# tRNA wybutosine-synthesizing protein 4 (LCMT2) in Homo sapiens

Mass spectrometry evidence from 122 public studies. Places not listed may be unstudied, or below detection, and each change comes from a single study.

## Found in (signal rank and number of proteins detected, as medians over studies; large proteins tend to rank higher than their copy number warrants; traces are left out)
  prostate cancer cells: #2600 of 9600 (1 study)
  germinal vesicle oocytes: #2600 of 6000 (1 study)
  keratinocytes: #2500 of 4900 (1 study)
  Flp-In T-REx 293 cells: #3300 of 8300 (1 study)
  T-REx-293 cells: #3500 of 8900 (1 study)
  cultured breast cell line: #3200 of 6900 (1 study)
  D283 Med cells: #4200 of 9600 (1 study)
  Flp-In 293 cells: #3700 of 7700 (1 study)
  K562 cells: #3500 of 6600 (4 studies, 1900 to 5100)
  LNCaP cells: #3500 of 6600 (3 studies, 3300 to 3500)
  A375 cells: #3600 of 6800 (5 studies, 3100 to 4100)
  U2OS cells: #4100 of 8700 (3 studies, 3900 to 6700)
  LNCaP AI cells: #3600 of 6700 (1 study)
  LS1034 cells: #4000 of 7900 (1 study)
  glioma stem cells: #4100 of 8500 (2 studies, 4000 to 4200)
  iPSC-derived neurons: #4100 of 8200 (2 studies, 2800 to 5300)
  K029A cells: #3600 of 6300 (1 study)
  HEK293 cells: #4000 of 7300 (11 studies, middle half 3500 to 4800)
  HEK293 Flp-In cells: #4400 of 8400 (1 study)
  HEK293T cells: #4100 of 7300 (12 studies, middle half 3400 to 4600)
  T47D cells: #3600 of 5600 (1 study)
  HPAC cells: #3800 of 6100 (1 study)
  22Rv1 cells: #4200 of 7300 (1 study)
  MCF10A cells: #4000 of 6500 (2 studies, 3400 to 4500)
  MDA-MB-231-LM2 cells: #3700 of 5600 (1 study)
  HT-1080 cells: #4600 of 8500 (2 studies, 4500 to 4600)
  SKOV3-IP1 cells: #3900 of 6300 (1 study)
  SCaBER cells: #3700 of 5400 (1 study)
  Merkel cell carcinoma xenograft tumor (Homo sapiens with Mus musculus): #5200 of 11000 (1 study)
  SK-MEL-147 cells: #4500 of 8000 (1 study)
  PSN1 cells: #4800 of 8900 (1 study)
  melanoma cells: #4400 of 7400 (1 study)
  hTERT RPE-1 cells: #4600 of 7800 (2 studies)
  Jurkat cells: #4500 of 7600 (6 studies, 3200 to 6300)
  LPS141 cells: #4700 of 8200 (1 study)
  SUM159PT cells: #3900 of 5600 (1 study)
  A549 cells: #4700 of 8000 (2 studies, 3900 to 5500)
  OCI-Ly1 cells: #4700 of 7900 (1 study)
  SEM cells: #4800 of 8100 (1 study)
  BT-474 cells: #4200 of 6100 (3 studies, 3600 to 6700)
  induced pluripotent stem cells: #5100 of 8800 (2 studies, 3700 to 6600)
  HCT116 cells: #5200 of 9000 (3 studies, 4600 to 6200)
  SH-SY5Y cells: #4700 of 7100 (7 studies, 3200 to 5700)
  MDA-MB-231 cells: #4800 of 7600 (2 studies, 3500 to 6100)
  MV4-11 cells: #4600 of 7000 (2 studies, 4500 to 4700)
  MCF-7 cells: #4800 of 7500 (4 studies, 4000 to 6000)
  TIG-3 cells: #4600 of 6700 (1 study)
  SK-MEL-2 cells: #4500 of 6600 (1 study)
  BLM cells: #4900 of 7700 (1 study)
  GAMG cells: #4600 of 6600 (1 study)
  iPSC-derived neural cells: #5200 of 8300 (1 study)
  WM239A cells: #4800 of 7100 (1 study)
  glioblastoma cells: #4900 of 7200 (1 study)
  PANC-1 cells: #5400 of 8600 (1 study)
  SW480 cells: #5300 of 8200 (2 studies, 5300 to 5400)
  MD55A3 cells: #5200 of 7700 (1 study)
  lymphoma cell lines: #5800 of 9100 (1 study)
  JJN-3 cells: #5600 of 8400 (1 study)
  SW620 cells: #5400 of 7900 (1 study)
  embryonic stem cells: #5800 of 9000 (1 study)
  induced neurons: #5500 of 8100 (2 studies, 4500 to 6600)
  1321N1 cells: #6500 of 11000 (1 study)
  foreskin fibroblasts: #6000 of 8800 (1 study)
  MAST109 cells: #6100 of 8700 (1 study)
  embryoid bodies: #6400 of 9500 (1 study)
  Huh7 cells: #6800 of 10000 (2 studies, 6100 to 7600)
  HT-29 cells: #6600 of 9400 (2 studies, 6400 to 6800)
  SK-MEL-28 cells: #7300 of 11000 (1 study)
  LS180 cells: #7500 of 11000 (1 study)

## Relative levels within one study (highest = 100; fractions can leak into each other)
  LCC2 cells 100, SK-BR-3 cells 84, HCC1187 cells 60, MCF7 cells 59, down to HCC1569 cells 37
  BT-20 cells 100, T47D cells 90, MCF7 cells 78, HCC38 cells 73, down to HCC1419 cells 52
  KARPAS-45 cells 100, HPB-ALL cells 85, PF-382 cells 83, MHH-CALL-2 cells 77, down to PEER cells 29
  RPE1 cells 100, HEK293T cells 95, U2OS cells 50, HCT116 cells 39

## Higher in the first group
  primary B cells isolated from human peripheral blood and cultured; EBV infection (2 days) vs uninfected: 3.6-fold (n=3)
  primary B cells isolated from human peripheral blood and cultured; EBV infection (4 days) vs uninfected: 5-fold (n=3)
  primary B cells isolated from human peripheral blood and cultured; EBV infection (7 days) vs uninfected: 4.3-fold (n=3)
  primary B cells isolated from human peripheral blood and cultured; EBV infection (14 days) vs uninfected: 3.5-fold (n=3)
  primary B cells isolated from human peripheral blood and cultured; EBV infection (28 days) vs uninfected: 3.1-fold (n=3)
  embryoid bodies differentiated from human hi12 iPSCs vs human hi12 induced pluripotent stem cells; embryoid bodies vs iPSCs: 2.1-fold (n=3)
  human hiPSC-derived Ngn2-induced neurons vs human hiPSCs; Ngn2-induced neurons (18 days) vs hiPSCs: 14-fold (n=2)
  H9 human embryonic stem cells differentiating into induced neurons by NGN2 induction; day 1 vs day 0 of neuronal differentiation: 1.3-fold (n=2)
  H9 human embryonic stem cells differentiating into induced neurons by NGN2 induction; day 2 vs day 0 of neuronal differentiation: 1.6-fold (n=2)
  H9 human embryonic stem cells differentiating into induced neurons by NGN2 induction; day 4 vs day 0 of neuronal differentiation: 1.4-fold (n=2)
  H9 human embryonic stem cells differentiating into induced neurons by NGN2 induction; day 6 vs day 0 of neuronal differentiation: 1.5-fold (n=2); this study has 3 more such comparisons
  human induced pluripotent stem cells differentiated into keratinocytes in culture; passage 0 vs day 17 of differentiation: 1.7-fold (n=5)
  human KOLF2.1J iPSCs differentiated into neurons in culture; day 3 of neuronal differentiation vs undifferentiated iPSCs: 1.6-fold (n=5)
  human K029A melanoma cells; chronic BRAF-inhibitor resistant vs parental, both DMSO-treated: 2.2-fold (n=3)
  human LNCaP prostate cancer cells vs human RWPE-1 benign prostate epithelial cells; LNCaP prostate cancer cells vs benign RWPE-1 cells, both in MEM: 1.6-fold (n=3)
  early-stage non-small cell lung cancer tumours; large cell neuroendocrine carcinoma vs adenocarcinoma: 1.4-fold (n=10)
  human induced pluripotent stem cell-derived retinal pigment epithelium monolayers; 48 h after enzymatic dissociation vs undissociated monolayer: 1.6-fold (n=3)
  in vitro differentiated human SGBS adipocytes; 10 µM TCBPA vs DMSO (8 days): 1.5-fold (n=4)
  human SK-N-BE2 neuroblastoma cells; VZV infection (48 h) vs uninfected: 1.6-fold (n=12)

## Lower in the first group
  migrasomes purified from human 786-O renal carcinoma cells; ITM2B knockdown vs control: 1.6-fold (n=3)
  CT5-3hTERT cancer-associated fibroblast spheroids; luminespib vs DMSO: 1.8-fold (n=3)
  human HCC827 lung adenocarcinoma cells; gefitinib-resistant HCC827/GR vs parental HCC827: quantified only in HCC827 parental (n=3)
  human HEK293T cells; chronic heat stress 39 °C for 4 days vs 37 °C, wild type: 2.7-fold (n=3)
  human HEK293T cells; chronic heat stress 39 °C for 1 day vs 37 °C, Hsp90α knockout: 3.4-fold (n=3)
  human HEK293T cells; chronic heat stress 39 °C for 4 days vs 37 °C, Hsp90α knockout: 1.8-fold (n=3)
  human HEK293T cells; chronic heat stress 39 °C for 1 day vs 37 °C, Hsp90β knockout: 2.7-fold (n=3)
  human HEK293T cells; chronic heat stress 39 °C for 4 days vs 37 °C, Hsp90β knockout: 4.1-fold (n=3)
  proliferative early-passage human IMR90 lung fibroblasts; DMAG-17 (3 days) vs untreated: 2-fold (n=3)
  human induced pluripotent stem cells differentiated into keratinocytes in culture; day 17 of differentiation vs day 0: 1.8-fold (n=5)
  human Ff-I01 iPSCs differentiated into hepatocyte-like cells in 2D culture; day 11 of differentiation vs day 0 iPSCs: 2.1-fold (n=3)
  human Ff-I01 iPSCs differentiated into hepatocyte-like cells in 2D culture; day 13 of differentiation vs day 0 iPSCs: 2.6-fold (n=3)
  human LNCaP cells grown in charcoal-stripped serum medium; 10 nM R1881 vs ethanol vehicle: 2-fold (n=3)
  human MDA-MB-231 breast cancer cells; palbociclib (7 days) vs DMSO, in serum-containing medium: 1.6-fold (n=2)
  human MDA-MB-231 breast cancer cells; palbociclib (7 days) vs DMSO, serum-free medium for the last 24 h: 1.5-fold (n=3)
  human MDA-MB-231 triple-negative breast cancer cells; radioresistant vs parental (radiosensitive): 1.6-fold (n=3)
  human PaTu-8902 pancreatic cancer cells; 5 uM brequinar (24 h) vs DMSO: 2-fold (n=3)
  human PaTu-8902 pancreatic cancer cells; 500 nM brequinar (7 days) vs DMSO: 2.4-fold (n=3)
  human PaTu-8902 pancreatic cancer cells; 5 uM brequinar (7 days) vs DMSO: 2.9-fold (n=3)
  human PaTu-8988T pancreatic cancer cells; 500 nM brequinar (24 h) vs DMSO: 1.4-fold (n=3)
  human PaTu-8988T pancreatic cancer cells; 5 uM brequinar (24 h) vs DMSO: 1.7-fold (n=3)
  human PC3 prostate cancer cells vs human RWPE-1 benign prostate epithelial cells; PC3 prostate cancer cells vs benign RWPE-1 cells, both in MEM: 3-fold (n=3)
  human PC3 cells; compound T (48 h) vs DMSO: 2.1-fold (n=3)
  human ReNcell neural stem cells differentiated into neurons; day 8 vs day 0 of neuronal induction, 2D culture: 1.4-fold (n=2)
  human ReNcell neural stem cells differentiated into neurons; day 18 vs day 0 of neuronal induction, 2D culture: 1.5-fold (n=2)
  human SH-SY5Y neuroblastoma cells; differentiated vs undifferentiated, wild type: 1.7-fold (n=3)
  human SH-SY5Y neuroblastoma cells; retinoic acid in 3% FBS for 6 days vs undifferentiated: 1.7-fold (n=3)
  human SH-SY5Y neuroblastoma cells; differentiation for 10 days vs undifferentiated, wild type: 2-fold (n=3)

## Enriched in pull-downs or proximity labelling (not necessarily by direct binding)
  BioID2 streptavidin pull-downs from human HEK293T cells; BioID2-LRRK2 pull-down vs BioID2 tag alone: 3.7-fold (n=9)
  streptavidin pull-downs of biotinylated proteins from human HEK293 T-REx cells expressing miniTurboID-V5; PRICKLE2 miniTurboID vs miniTurboID alone: 3.5-fold (n=5)
  streptavidin pull-downs of biotinylated proteins from human HEK293 T-REx cells expressing miniTurboID-V5; PRICKLE3 miniTurboID vs miniTurboID alone: 3.9-fold (n=5)

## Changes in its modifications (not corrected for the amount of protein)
  Y419 phosphorylation (O60294): human RPE1 epithelial cells; DYRK1B-SFB overexpression (doxycycline, 36 h) vs DYRK1B control line: 1.7-fold lower (n=2)